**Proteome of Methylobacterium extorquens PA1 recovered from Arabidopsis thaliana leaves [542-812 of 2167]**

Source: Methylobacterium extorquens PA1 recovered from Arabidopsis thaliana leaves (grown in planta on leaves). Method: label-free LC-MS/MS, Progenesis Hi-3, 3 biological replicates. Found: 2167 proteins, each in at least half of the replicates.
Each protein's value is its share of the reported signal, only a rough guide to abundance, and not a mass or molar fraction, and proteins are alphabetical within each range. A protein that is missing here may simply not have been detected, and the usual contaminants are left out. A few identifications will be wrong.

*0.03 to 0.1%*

| gene or accession | protein name |
| --- | --- |
| WP_012252335.1 | hemolysin secretion protein D |

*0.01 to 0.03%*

| id | name | matched species |
| --- | --- | --- |
| AED3 | Aspartyl protease AED3 | Arabidopsis thaliana |
| AGO10 | Protein argonaute 10 | Arabidopsis thaliana |
| ALDH5F1 | Succinate-semialdehyde dehydrogenase, mitochondrial | Arabidopsis thaliana |
| AT1G07920 | GTP binding Elongation factor Tu family protein | Arabidopsis thaliana |
| At1g21670 | LOCATED IN: cell wall, plant-type cell wall | Arabidopsis thaliana |
| At1g29670 | GDSL esterase/lipase At1g29670 | Arabidopsis thaliana |
| At1g78830 | EP1-like glycoprotein 2 | Arabidopsis thaliana |
| At5g08530 | NADH dehydrogenase [ubiquinone] flavoprotein 1, mitochondrial | Arabidopsis thaliana |
| At5g11770 | NADH dehydrogenase [ubiquinone] iron-sulfur protein 7, mitochondrial | Arabidopsis thaliana |
| atpA | ATP synthase subunit alpha, chloroplastic | Arabidopsis thaliana |
| atpB | ATP synthase subunit beta, chloroplastic | Arabidopsis thaliana |
| CAT3 | Catalase-3 | Arabidopsis thaliana |
| CLPB1/CLPB4/CLPB3/… | Chaperone protein ClpB1 | Arabidopsis thaliana |
| FTSH8/FTSH4 | ATP-dependent zinc metalloprotease FTSH 8, chloroplastic | Arabidopsis thaliana |
| GAPC2/GAPC1 | Glyceraldehyde-3-phosphate dehydrogenase GAPC2, cytosolic | Arabidopsis thaliana |
| GDCST | Aminomethyltransferase, mitochondrial | Arabidopsis thaliana |
| GLO1 | Glycolate oxidase 1 | Arabidopsis thaliana |
| LHCA3 | Photosystem I chlorophyll a/b-binding protein 3-1, chloroplastic | Arabidopsis thaliana |
| LHCB1.3 | Chlorophyll a-b binding protein 1, chloroplastic | Arabidopsis thaliana |
| LHCB4.2 | Chlorophyll a-b binding protein CP29.2, chloroplastic | Arabidopsis thaliana |
| LHCB5 | Chlorophyll a-b binding protein CP26, chloroplastic | Arabidopsis thaliana |
| PCAP1 | Plasma membrane-associated cation-binding protein 1 | Arabidopsis thaliana |
| PER71 | Peroxidase 71 | Arabidopsis thaliana |
| PSAD2/psaD1 | Photosystem I reaction center subunit II-2, chloroplastic | Arabidopsis thaliana |
| PSAE2 | Photosystem I reaction center subunit IV B, chloroplastic | Arabidopsis thaliana |
| psbC | Photosystem II CP43 reaction center protein | Arabidopsis thaliana |
| RRF | Ribosome-recycling factor, chloroplastic | Arabidopsis thaliana |
| WP_003597098.1 | 30S ribosomal protein S19 |  |
| WP_003597196.1 | serine protease |  |
| WP_003597325.1 | geranylgeranyl pyrophosphate synthase |  |
| WP_003597547.1 | hypothetical protein |  |
| WP_003597618.1 | ABC transporter substrate-binding protein |  |
| WP_003597672.1 | type 11 methyltransferase |  |
| WP_003597713.1 | hypothetical protein |  |
| WP_003597715.1 | ATP phosphoribosyltransferase |  |
| WP_003597802.1 | inositol-3-phosphate synthase |  |
| WP_003597946.1 | glycogen debranching enzyme |  |
| WP_003597950.1 | oxidoreductase |  |
| WP_003597962.1 | photosystem reaction center subunit H |  |
| WP_003597998.1 | hypothetical protein |  |
| WP_003598075.1 | 2,3-bisphosphoglycerate-dependent phosphoglycerate mutase |  |
| WP_003598176.1 | methylmalonyl-CoA epimerase |  |
| WP_003598885.1 | 3'(2'),5'-bisphosphate nucleotidase CysQ |  |
| WP_003599099.1 | glutamine--fructose-6-phosphate aminotransferase |  |
| WP_003599335.1 | transcriptional regulator |  |
| WP_003599505.1 | ribose-phosphate pyrophosphokinase |  |
| WP_003599509.1 | 4Fe-4S ferredoxin |  |
| WP_003599551.1 | signal protein PDZ |  |
| WP_003599654.1 | hypothetical protein |  |
| WP_003599882.1 | phosphoenolpyruvate carboxykinase |  |
| WP_003600212.1 | hypothetical protein |  |
| WP_003600443.1 | transcriptional regulator |  |
| WP_003600463.1 | translation initiation factor IF-1 |  |
| WP_003600601.1 | ribosome silencing factor RsfS |  |
| WP_003600714.1 | 4-hydroxy-3-methylbut-2-enyl diphosphate reductase |  |
| WP_003600858.1 | hypothetical protein |  |
| WP_003601036.1 | ATP-binding protein |  |
| WP_003601088.1 | 4-hydroxy-3-methylbut-2-en-1-yl diphosphate synthase |  |
| WP_003601219.1 | cob(I)yrinic acid a,c-diamide adenosyltransferase |  |
| WP_003601237.1 | multidrug transporter |  |
| WP_003602066.1 | cyclic nucleotide-binding protein |  |
| WP_003602146.1 | triose-phosphate isomerase |  |
| WP_003602581.1 | 50S ribosomal protein L33 |  |
| WP_003602670.1 | 50S ribosomal protein L35 |  |
| WP_003602805.1 | protein tolB |  |
| WP_003602995.1 | adenylosuccinate lyase |  |
| WP_003603094.1 | hypothetical protein |  |
| WP_003603100.1 | hypothetical protein |  |
| WP_003603189.1 | fructose 1,6-bisphosphatase |  |
| WP_003603557.1 | acetyl-CoA carboxylase carboxyl transferase subunit beta |  |
| WP_003603559.1 | porin |  |
| WP_003603687.1 | acetyl-CoA carboxylase carboxyltransferase subunit alpha |  |
| WP_003603696.1 | 30S ribosomal protein S4 |  |
| WP_003604006.1 | beta-hydroxydecanoyl-ACP dehydratase |  |
| WP_003604011.1 | two-component system response regulator |  |
| WP_003604234.1 | hypothetical protein |  |
| WP_003604474.1 | argininosuccinate synthase |  |
| WP_003604522.1 | two-component system response regulator |  |
| WP_003604593.1 | NADH-quinone oxidoreductase subunit E |  |
| WP_003604639.1 | ATP-dependent protease |  |
| WP_003604688.1 | DNA-directed RNA polymerase sigma-70 factor |  |
| WP_003604717.1 | exodeoxyribonuclease VII small subunit |  |
| WP_003604914.1 | hypothetical protein |  |
| WP_003605284.1 | acetylglutamate kinase |  |
| WP_003605474.1 | enoyl-[acyl-carrier-protein] reductase |  |
| WP_003605704.1 | 5'-nucleotidase SurE |  |
| WP_003605713.1 | delta-aminolevulinic acid dehydratase |  |
| WP_003606358.1 | hypothetical protein |  |
| WP_003606570.1 | metalloprotease |  |
| WP_004446265.1 | colicin V biosynthesis protein |  |
| WP_004446461.1 | cyclic nucleotide-binding protein |  |
| WP_004446824.1 | pyridine nucleotide-disulfide oxidoreductase |  |
| WP_004446924.1 | cytochrome c oxidase subunit I |  |
| WP_004447775.1 | 30S ribosomal protein S12 |  |
| WP_012251878.1 | hypothetical protein | Methylobacterium extorquens |
| WP_012251999.1 | protease |  |
| WP_012252115.1 | hypothetical protein |  |
| WP_012252146.1 | hypothetical protein |  |
| WP_012252216.1 | peptidase S9 |  |
| WP_012252222.1 | lactoylglutathione lyase |  |
| WP_012252357.1 | invasion associated locus B family protein |  |
| WP_012252363.1 | phosphoribosylformylglycinamidine synthase subunit PurS |  |
| WP_012252377.1 | carbamoyl phosphate synthase small subunit |  |
| WP_012252403.1 | signal recognition particle protein |  |
| WP_012252413.1 | DNA-binding protein |  |
| WP_012252558.1 | hypothetical protein |  |
| WP_012252559.1 | FAD-binding molybdopterin dehydrogenase |  |
| WP_012252560.1 | aldehyde oxidase |  |
| WP_012252567.1 | MarR family transcriptional regulator |  |
| WP_012252576.1 | glycine cleavage system protein T |  |
| WP_012252595.1 | hypothetical protein |  |
| WP_012252618.1 | NUDIX hydrolase |  |
| WP_012252620.1 | hypothetical protein |  |
| WP_012252625.1 | aldehyde oxidase |  |
| WP_012252629.1 | ribonuclease T(2) |  |
| WP_012252632.1 | FAD-binding protein |  |
| WP_012252645.1 | glutathione synthase |  |
| WP_012252650.1 | urease accessory protein UreE |  |
| WP_012252660.1 | aspartate kinase |  |
| WP_012252661.1 | bifunctional 3-demethylubiquinone 3-O-methyltransferase/2-octaprenyl-6-hydroxy phenol methylase |  |
| WP_012252669.1 | hypothetical protein |  |
| WP_012252690.1 | D-amino acid aminotransferase |  |
| WP_012252721.1 | dihydroxyacetone kinase |  |
| WP_012252763.1 | acetyl-CoA carboxylase biotin carboxylase subunit |  |
| WP_012252883.1 | pyridoxamine 5'-phosphate oxidase |  |
| WP_012252890.1 | flagellar protein | Methylobacterium extorquens |
| WP_012252936.1 | Urease accessory protein UreG 2 |  |
| WP_012252938.1 | urease accessory protein UreE |  |
| WP_012252959.1 | 3-oxoacyl-ACP reductase |  |
| WP_012252976.1 | hypothetical protein |  |
| WP_012253006.1 | amidase |  |
| WP_012253021.1 | alpha-2-macroglobulin |  |
| WP_012253080.1 |  |  |
| WP_012253089.1 | uracil-DNA glycosylase |  |
| WP_012253110.1 | uroporphyrinogen decarboxylase |  |
| WP_012253151.1 | NAD(P)H quinone oxidoreductase |  |
| WP_012253166.1 | pyruvate dehydrogenase |  |
| WP_012253180.1 | YggS family pyridoxal phosphate enzyme |  |
| WP_012253207.1 | phosphomethylpyrimidine synthase ThiC |  |
| WP_012253214.1 | translation initiation factor IF-3 |  |
| WP_012253260.1 | glyoxalase |  |
| WP_012253365.1 | methenyltetrahydrofolate cyclohydrolase |  |
| WP_012253374.1 | dihydropteroate synthase |  |
| WP_012253400.1 | hypothetical protein |  |
| WP_012253432.1 | hypothetical protein |  |
| WP_012253518.1 | histidinol dehydrogenase |  |
| WP_012253528.1 | 3-deoxy-7-phosphoheptulonate synthase |  |
| WP_012253535.1 | ketohydroxyglutarate aldolase |  |
| WP_012253537.1 | Hsp33 family chaperone |  |
| WP_012253588.1 | 2-octaprenyl-6-methoxyphenyl hydroxylase |  |
| WP_012253603.1 | dihydroorotate dehydrogenase 2 |  |
| WP_012253627.1 | hypothetical protein |  |
| WP_012253630.1 | AMP-dependent synthetase |  |
| WP_012253696.1 | hypothetical protein |  |
| WP_012253734.1 | hypothetical protein |  |
| WP_012253736.1 | hypothetical protein |  |
| WP_012253738.1 | hypothetical protein |  |
| WP_012253760.1 | threonine--tRNA ligase |  |
| WP_012253806.1 | FMN reductase |  |
| WP_012253841.1 | multicopper oxidase |  |
| WP_012253860.1 | tRNA-specific adenosine deaminase |  |
| WP_012253895.1 | DNA polymerase I |  |
| WP_012253908.1 | OsmC family protein |  |
| WP_012253919.1 | hypothetical protein |  |
| WP_012253953.1 | 5'-methylthioadenosine phosphorylase |  |
| WP_012253957.1 | hypothetical protein |  |
| WP_012253970.1 | bifunctional phosphoribosylaminoimidazolecarboxamide formyltransferase/inosine monophosphate cyclohydrolase |  |
| WP_012253986.1 | branched-chain amino acid aminotransferase |  |
| WP_012254031.1 | oxidoreductase |  |
| WP_012254046.1 | phenazine biosynthesis protein PhzF |  |
| WP_012254082.1 | membrane protein |  |
| WP_012254083.1 | 1,4-alpha-glucan-branching protein |  |
| WP_012254084.1 | 4-alpha-glucanotransferase |  |
| WP_012254087.1 | glycogen-branching enzyme |  |
| WP_012254092.1 | transcriptional regulator |  |
| WP_012254096.1 | signal recognition particle-docking protein FtsY |  |
| WP_012254147.1 | hypothetical protein |  |
| WP_012254169.1 | bifunctional 2-C-methyl-D-erythritol 4-phosphate cytidylyltransferase/2-C-methyl-D-erythritol 2,4-cyclodiphosphate synthase |  |
| WP_012254178.1 | hypothetical protein |  |
| WP_012254205.1 | cystathionine gamma-synthase |  |
| WP_012254206.1 | hypoxanthine phosphoribosyltransferase |  |
| WP_012254227.1 | alpha-D-glucose phosphate-specific phosphoglucomutase |  |
| WP_012254264.1 | GMP synthetase |  |
| WP_012254269.1 | 2-dehydropantoate 2-reductase |  |
| WP_012254326.1 | glutathione S-transferase |  |
| WP_012254345.1 | hypothetical protein |  |
| WP_012254350.1 | hypothetical protein |  |
| WP_012254400.1 | sodium-translocating pyrophosphatase |  |
| WP_012254406.1 | glycine--tRNA ligase subunit beta |  |
| WP_012254429.1 | photosystem reaction center subunit H |  |
| WP_012254434.1 | oxidoreductase |  |
| WP_012254445.1 | RNA methyltransferase |  |
| WP_012254450.1 | 2-hydroxy-acid oxidase |  |
| WP_012254476.1 | 4-hydroxy-tetrahydrodipicolinate synthase |  |
| WP_012254499.1 | acetaldehyde dehydrogenase |  |
| WP_012254519.1 | acyl-CoA dehydrogenase |  |
| WP_012254653.1 | metal ABC transporter permease |  |
| WP_012254655.1 | FMN reductase |  |
| WP_012254656.1 | ABC transporter substrate-binding protein |  |
| WP_012254680.1 | adenine deaminase |  |
| WP_012254694.1 | glutathione S-transferase |  |
| WP_012254712.1 | 5-carboxymethyl-2-hydroxymuconate isomerase |  |
| WP_012254737.1 | hypothetical protein |  |
| WP_012254739.1 | universal stress protein A |  |
| WP_012254749.1 | NADP-dependent alcohol dehydrogenase |  |
| WP_012254768.1 | hypothetical protein |  |
| WP_012254773.1 | hypothetical protein |  |
| WP_012254846.1 | fasciclin |  |
| WP_012254894.1 | UDP-glucose 6-dehydrogenase | Methylobacterium extorquens |
| WP_012254925.1 | UDP-glucose 4-epimerase |  |
| WP_012254938.1 | ABC transporter substrate-binding protein |  |
| WP_012255010.1 | membrane protein |  |
| WP_012255012.1 | hypothetical protein |  |
| WP_012255024.1 | acid-resistance protein |  |
| WP_012255045.1 | hypothetical protein |  |
| WP_012255069.1 | transcription elongation factor |  |
| WP_012255072.1 | CarD family transcriptional regulator |  |
| WP_012255147.1 | Fe-S cluster assembly protein SufB |  |
| WP_012255192.1 | hypothetical protein |  |
| WP_012255224.1 | activator of HSP90 ATPase |  |
| WP_012255314.1 | methionine--tRNA ligase |  |
| WP_012255410.1 | dihydroorotase |  |
| WP_012255415.1 | 1-deoxy-D-xylulose-5-phosphate synthase | Methylobacterium extorquens |
| WP_012255426.1 | hydrolase |  |
| WP_012255439.1 | cytochrome ubiquinol oxidase subunit II |  |
| WP_012255495.1 | glucokinase |  |
| WP_012255496.1 | trehalose-phosphatase |  |
| WP_012255523.1 | nitroreductase |  |
| WP_012255561.1 | Xaa-Pro aminopeptidase |  |
| WP_012255587.1 | glycosyl transferase family 1 |  |
| WP_012255628.1 | histidinol-phosphatase |  |
| WP_012255633.1 | sodium:proton antiporter |  |
| WP_012255717.1 | hypothetical protein |  |
| WP_012255738.1 | tartrate dehydrogenase |  |
| WP_012255794.1 | hypothetical protein |  |
| WP_012255821.1 | 2-hydroxy-acid oxidase |  |
| WP_012255838.1 | magnesium-protoporphyrin IX monomethyl ester cyclase |  |
| WP_012255859.1 | 6-phosphogluconolactonase |  |
| WP_012255870.1 | tol-pal system protein YbgF |  |
| WP_012752230.1 | NADH-quinone oxidoreductase |  |
| WP_012752280.1 | GntR family transcriptional regulator |  |
| WP_012753162.1 | chemotaxis sensory transducer |  |
| WP_015822123.1 | malate:quinone oxidoreductase |  |
| WP_015822179.1 | chromosome partitioning protein ParB |  |
| WP_015952336.1 | cytochrome c-L |  |
| WP_041358621.1 | hypothetical protein |  |
| WP_041358820.1 | oxidoreductase |  |
| WP_042508605.1 | anaerobic typically selenocysteine-containing protein |  |
| WP_042508631.1 | tryptophan synthase subunit beta |  |
| WP_042508773.1 | gamma carbonic anhydrase family protein |  |
| WP_042508856.1 | phosphatase |  |
| WP_042508859.1 | hypothetical protein |  |
| WP_042508879.1 | aspartate aminotransferase family protein |  |
| WP_042508881.1 | formate dehydrogenase |  |
| WP_042508898.1 | invasion protein |  |
| WP_042508911.1 | copper-binding protein |  |
| WP_042508920.1 | hypothetical protein |  |
| WP_042508922.1 | hypothetical protein |  |
| WP_042508956.1 | glucan biosynthesis protein D |  |
| WP_042508976.1 | hypothetical protein |  |
| WP_042509123.1 | sulfate ABC transporter ATP-binding protein |  |
| WP_042509144.1 | membrane protein |  |
| WP_042509166.1 | hypothetical protein |  |
| WP_042509176.1 | 5-(carboxyamino)imidazole ribonucleotide mutase |  |
| WP_052293435.1 | hypothetical protein |  |
| WP_052293437.1 | FkbM family methyltransferase |  |
| ZZ_FGCZCont0050 | KRHU2 keratin, 67K type II cytoskeletal - human (fragme |  |
| ZZ_FGCZCont0126 | KRHU0 keratin 10, type I, cytoskeletal (clone lambda-KH |  |
| ZZ_FGCZCont0146 |  |  |
| ZZ_FGCZCont0188 | type I keratin 16 - human gi |  |